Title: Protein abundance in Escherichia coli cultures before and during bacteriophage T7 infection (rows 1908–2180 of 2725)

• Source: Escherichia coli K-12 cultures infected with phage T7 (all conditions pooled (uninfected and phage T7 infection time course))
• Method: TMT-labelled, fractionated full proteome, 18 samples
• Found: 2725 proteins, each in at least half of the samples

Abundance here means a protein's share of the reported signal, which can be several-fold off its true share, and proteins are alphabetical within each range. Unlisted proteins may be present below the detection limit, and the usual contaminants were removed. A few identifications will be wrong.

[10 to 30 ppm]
• Protein 2.8 (2.8)
• Protein 5.3 (5.3)
• Protein 6.7 (6.7)
• L-amino acid N-acetyltransferase AaaT (aaaT)
• Acyl carrier protein phosphodiesterase (acpH)
• N-acetylgalactosamine-specific phosphotransferase enzyme IIB component 2 (agaV)
• Putative acyl-CoA dehydrogenase AidB (aidB)
• (S)-ureidoglycine aminohydrolase (allE)
• Cytoplasmic alpha-amylase (amyA)
• Anhydro-N-acetylmuramic acid kinase (anmK)
• FAD:protein FMN transferase (apbE)
• L-arabinose-binding periplasmic protein (araF)
• Acetylglutamate kinase (argB)
• Ornithine carbamoyltransferase subunit I (argI)
• Arginine repressor (argR)
• Arsenate reductase (arsC)
• Regulatory protein AtoC (atoC)
• Cyclic di-GMP-binding protein (bcsB)
• Cellulose synthase operon protein C (bcsC)
• HTH-type transcriptional repressor BluR (bluR)
• Vitamin B12 import ATP-binding protein BtuD (btuD)
• Inducible lysine decarboxylase (cadA)
• Transcriptional activator CadC (cadC)
• Carnitinyl-CoA dehydratase (caiD)
• CRISPR system Cascade subunit CasC (casC)
• Cell division activator CedA (cedA)
• Sodium-potassium/proton antiporter ChaA (chaA)
• PTS system N,N'-diacetylchitobiose-specific EIIA component (chbA)
• 6-phospho-beta-glucosidase (chbF)
• Nicotinate-nucleotide--dimethylbenzimidazole phosphoribosyltransferase (cobT)
• HTH-type transcriptional repressor ComR (comR)
• Transcriptional regulatory protein CreB (creB)
• Sensor protein CreC (creC)
• Sulfite reductase [NADPH] flavoprotein alpha-component (cysJ)
• DNA-binding transcriptional activator DecR (decR)
• Diguanylate cyclase DgcP (dgcP)
• PTS-dependent dihydroxyacetone kinase operon regulatory protein (dhaR)
• Glycosyl hydrolase DigH (digH)
• DNA damage-inducible protein I (dinI)
• D-malate dehydrogenase [decarboxylating] (dmlA)
• Thiol:disulfide interchange protein DsbE (dsbE)
• HTH-type transcriptional regulator DsdC (dsdC)
• Endo-type membrane-bound lytic murein transglycosylase A (emtA)
• Endonuclease-1 (endA)
• Exodeoxyribonuclease 10 (exoX)
• 2,4-dienoyl-CoA reductase [(2E)-enoyl-CoA-producing] (fadH)
• Formate dehydrogenase, cytochrome b556(fdo) subunit (fdoI)
• Iron(III) enterobactin esterase (fes)
• Iron(3+)-hydroxamate-binding protein FhuD (fhuD)
• Ferric siderophore reductase (fhuF)
• Flagellin (fliC)
• Flagellar motor switch protein FliG (fliG)
• Flagellar motor switch protein FliM (fliM)
• Flavodoxin/ferredoxin--NADP reductase (fpr)
• Fumarate reductase subunit C (frdC)
• Bacterial non-heme ferritin-like protein (ftnB)
• Glycine cleavage system transcriptional repressor (gcvR)
• Glycogen debranching enzyme (glgX)
• Hydroxyacylglutathione hydrolase GloB (gloB)
• Sensor histidine kinase GlrK (glrK)
• Glutaminase 1 (glsA1)
• Glutathione import ATP-binding protein GsiA (gsiA)
• Glutathione-binding protein GsiB (gsiB)
• Guanine deaminase (guaD)
• Glucitol operon activator protein (gutM)
• Antitoxin HigA (higA)
• Serine/threonine-protein kinase toxin HipA (hipA)
• Transcriptional regulatory protein HprR (hprR)
• Sensor histidine kinase HprS (hprS)
• Hydrogenase-2 operon protein HybA (hybA)
• Hydrogenase-2 small chain (hybO)
• Hydrogenase maturation factor HypD (hypD)
• Isoaspartyl peptidase (iaaA)
• Alkaline phosphatase isozyme conversion protein (iap)
• Isopentenyl-diphosphate Delta-isomerase (idi)
• Thermosensitive gluconokinase (idnK)
• 5-keto-D-gluconate 5-reductase (idnO)
• Putative acetolactate synthase isozyme 2 large subunit (ilvG)
• Acetolactate synthase isozyme 3 small subunit (ilvH)
• Voltage-gated potassium channel Kch (kch)
• 4-deoxy-L-threo-5-hexosulose-uronate ketol-isomerase (kduI)
• 3-isopropylmalate dehydratase large subunit (leuC)
• L-2-hydroxyglutarate dehydrogenase (lhgD)
• Lipoprotein-releasing system transmembrane protein LolE (lolE)
• Lipopolysaccharide export system permease protein LptF (lptF)
• Lipid A 1-diphosphate synthase (lpxT)
• Lysine-sensitive aspartokinase 3 (lysC)
• Macrolide export ATP-binding/permease protein MacB (macB)
• Maltose/maltodextrin transport system permease protein MalF (malF)
• Antitoxin MazE (mazE)
• Multidrug resistance-like ATP-binding protein MdlB (mdlB)
• Multidrug resistance protein MdtK (mdtK)
• 2-succinylbenzoate--CoA ligase (menE)
• Cystathionine gamma-synthase (metB)
• 4-hydroxy-2-oxovalerate aldolase (mhpE)
• Membrane-bound lytic murein transglycosylase F (mltF)
• Homocysteine S-methyltransferase (mmuM)
• Mlc titration factor A (mtfA)
• Mannitol operon repressor (mtlR)
• Nicotinate-nucleotide adenylyltransferase (nadD)
• NAD kinase (nadK)
• Sialic acid transporter NanT (nanT)
• Nitrate reductase molybdenum cofactor assembly chaperone NarJ (narJ)
• Ribonucleoside-diphosphate reductase 2 subunit beta (nrdF)
• NADH-quinone oxidoreductase subunit H (nuoH)
• NADH-quinone oxidoreductase subunit M (nuoM)
• Methylated-DNA--protein-cysteine methyltransferase (ogt)
• Osmotically-inducible putative lipoprotein OsmE (osmE)
• PanD regulatory factor (panZ)
• Probable cyclic di-GMP phosphodiesterase PdeA (pdeA)
• Cyclic di-GMP phosphodiesterase PdeL (pdeL)
• CDP-diacylglycerol--glycerol-3-phosphate 3-phosphatidyltransferase (pgsA)
• Aminoalkylphosphonate N-acetyltransferase (phnO)
• Deoxyribodipyrimidine photo-lyase (phrB)
• Lysophospholipase L2 (pldB)
• DNA polymerase II (polB)
• Pyrimidine/purine nucleoside phosphorylase (ppnP)
• NAD-dependent dihydropyrimidine dehydrogenase subunit PreA (preA)
• NAD-dependent dihydropyrimidine dehydrogenase subunit PreT (preT)
• Replication restart protein PriB (priB)
• Antitoxin PrlF (prlF)
• Proline/betaine transporter (proP)
• 2-methylcitrate dehydratase (prpD)
• HTH-type transcriptional regulator PunR (punR)
• 5-oxoprolinase subunit B (pxpB)
• Sensor protein QseC (qseC)
• Epoxyqueuosine reductase (queG)
• Ribose import permease protein RbsC (rbsC)
• Antitoxin RelB (relB)
• mRNA interferase toxin RelE (relE)
• Ribosomal RNA small subunit methyltransferase J (rsmJ)
• HTH-type transcriptional repressor RspR (rspR)
• NTE family protein RssA (rssA)
• RNA-splicing ligase RtcB (rtcB)
• Protein translocase subunit SecE (secE)
• Protein-export membrane protein SecG (secG)
• Protein SlyX (slyX)
• Protein Smg (smg)
• Stationary-phase-induced ribosome-associated protein (sra)
• Protein SseB (sseB)
• 3'-5' ssDNA/RNA exonuclease TatD (tatD)
• L-cystine transport system permease protein TcyL (tcyL)
• L-serine dehydratase TdcG (tdcG)
• Phosphomethylpyrimidine synthase (thiC)
• Hydroxymethylpyrimidine/phosphomethylpyrimidine kinase (thiD)
• Thiamine-phosphate synthase (thiE)
• tRNA(Met) cytidine acetyltransferase TmcA (tmcA)
• tRNA (adenine(37)-N6)-methyltransferase (trmO)
• Flavin prenyltransferase UbiX (ubiX)
• 3-keto-L-gulonate-6-phosphate decarboxylase UlaD (ulaD)
• DNA mismatch endonuclease Vsr (vsr)
• Undecaprenyl-phosphate alpha-N-acetylglucosaminyl 1-phosphate transferase (wecA)
• dTDP-fucosamine acetyltransferase (wecD)
• Putative xanthine dehydrogenase molybdenum-binding subunit XdhA (xdhA)
• Uncharacterized protein YaiW (yaiW)
• Uncharacterized lipoprotein YbaY (ybaY)
• Uncharacterized protein YbfE (ybfE)
• Putative transport protein YbjL (ybjL)
• UPF0145 protein YbjQ (ybjQ)
• Uncharacterized NAD(P)H oxidoreductase YcaK (ycaK)
• Uncharacterized protein YcbJ (ycbJ)
• Uncharacterized protein YccJ (yccJ)
• Inner membrane protein YccS (yccS)
• UPF0260 protein YcgN (ycgN)
• Protein YciF (yciF)
• Putative ABC transporter periplasmic-binding protein YcjN (ycjN)
• Uncharacterized HTH-type transcriptional regulator YcjW (ycjW)
• Uncharacterized HTH-type transcriptional regulator YdcR (ydcR)
• Bifunctional polyhydroxybutyrate synthase / ABC transporter periplasmic binding protein (ydcS)
• Uncharacterized protein YddB (yddB)
• Protein YdeP (ydeP)
• Putative selenoprotein YdfZ (ydfZ)
• Uncharacterized protein YdhS (ydhS)
• Uncharacterized protein YdiE (ydiE)
• Uncharacterized protein YdiZ (ydiZ)
• Uncharacterized protein YeaC (yeaC)
• Protein YebF (yebF)
• Uncharacterized protein YebO (yebO)
• Uncharacterized protein YecA (yecA)
• Uncharacterized protein YedJ (yedJ)
• Antitoxin YefM (yefM)
• Uncharacterized protein YejG (yejG)
• Inner membrane protein YejM (yejM)
• Glutathione S-transferase YfcF (yfcF)
• Uncharacterized protein YfeD (yfeD)
• Uncharacterized protein YfgJ (yfgJ)
• Uncharacterized HTH-type transcriptional regulator YfhH (yfhH)
• Ferredoxin YfhL (yfhL)
• Uncharacterized protein YgcP (ygcP)
• Inner membrane protein YghB (yghB)
• Probable deoxycholate-binding periplasmic protein YgiS (ygiS)
• tRNA-binding protein YgjH (ygjH)
• Uncharacterized protein YhfK (yhfK)
• AsmA family protein YhjG (yhjG)
• Uncharacterized protein YibT (yibT)
• Putative membrane protein insertion efficiency factor (yidD)
• 1-acylglycerol-3-phosphate O-acyltransferase YihG (yihG)
• Uncharacterized protein YjaA (yjaA)
• Putative inorganic phosphate export protein YjbB (yjbB)
• Protein YjdN (yjdN)
• Uncharacterized protein YjjU (yjjU)
• Uncharacterized metal-dependent hydrolase YjjV (yjjV)
• Inosine/xanthosine triphosphatase (yjjX)
• Uncharacterized protein YneG (yneG)
• Uncharacterized HTH-type transcriptional regulator YnfL (ynfL)
• Probable L,D-transpeptidase YnhG (ynhG)
• Probable ketoamine kinase YniA (yniA)
• Protein YnjB (ynjB)
• Thiosulfate sulfurtransferase YnjE (ynjE)
• ATP-dependent DNA helicase YoaA (yoaA)
• UPF0053 inner membrane protein YoaE (yoaE)
• Protein YobA (yobA)
• Uncharacterized protein YobH (yobH)
• Flavodoxin YqcA (yqcA)
• UPF0114 protein YqhA (yqhA)
• Uncharacterized protein YqiB (yqiB)
• Uncharacterized protein YrbL (yrbL)
• Uncharacterized protein YrdB (yrdB)
• Putative carboxymethylenebutenolidase (ysgA)
• Iron-sulfur cluster repair protein YtfE (ytfE)
• Gamma-glutamylcyclotransferase family protein YtfP (ytfP)
• Cell division protein ZapC (zapC)
• HTH-type transcriptional regulator ZntR (zntR)

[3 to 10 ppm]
• Arginine ABC transporter permease protein ArtQ (artQ)
• Transcriptional regulatory protein BasR (basR)
• Phosphoadenosine 5'-phosphosulfate reductase (cysH)
• HTH-type transcriptional regulator DmlR (dmlR)
• Evolved beta-galactosidase subunit beta (ebgC)
• Ferric enterobactin transport system permease protein FepD (fepD)
• Flagellar hook protein FlgE (flgE)
• Flagellar basal-body rod protein FlgF (flgF)
• Negative regulator of flagellin synthesis (flgM)
• Putative polysaccharide export protein GfcE (gfcE)
• Hydrogenase 2 maturation protease (hybD)
• Acetolactate synthase isozyme 3 large subunit (ilvI)
• Potassium-transporting ATPase ATP-binding subunit (kdpB)
• Sensor protein KdpD (kdpD)
• Putative L-lactate dehydrogenase operon regulatory protein (lldR)
• Multidrug transporter MdfA (mdfA)
• Alpha-galactosidase (melA)
• Nickel-responsive regulator (nikR)
• Putrescine-binding periplasmic protein PotF (potF)
• Replication restart protein PriC (priC)
• 2-methylcitrate synthase (prpC)
• L-rhamnonate dehydratase (rhmD)
• Large ribosomal subunit protein bL35 (rpmI)
• Regulator of RpoS (rssB)
• Shikimate transporter (shiA)
• Hydroxyethylthiazole kinase (thiM)
• Protein TusB (tusB)
• D-xylose-binding periplasmic protein (xylF)
• Xylose operon regulatory protein (xylR)
• Uncharacterized protein YadE (yadE)
• Uncharacterized protein YaeR (yaeR)
• Omega-amidase YafV (yafV)
• Uncharacterized protein YagL (yagL)
• Probable hydrolase YcaC (ycaC)
• UPF0162 protein YchA (ychA)
• Protein YciE (yciE)
• Uncharacterized oxidoreductase YdfI (ydfI)
• Uncharacterized HTH-type transcriptional regulator YfeR (yfeR)
• Uncharacterized HTH-type transcriptional regulator YfiE (yfiE)
• Flap endonuclease Xni (ygdG)
• UPF0053 inner membrane protein YgdQ (ygdQ)
• Ribonuclease toxin YhaV (yhaV)
• UPF0306 protein YhbP (yhbP)
• 6-phosphogluconate phosphatase (yieH)
• Peptidyl-lysine N-acetyltransferase YjaB (yjaB)
• Esterase YjfP (yjfP)
• Uncharacterized protein YjgL (yjgL)
• O-acetyl-ADP-ribose deacetylase (ymdB)
• Outer membrane lipoprotein YnbE (ynbE)
• Inner membrane protein YqjE (yqjE)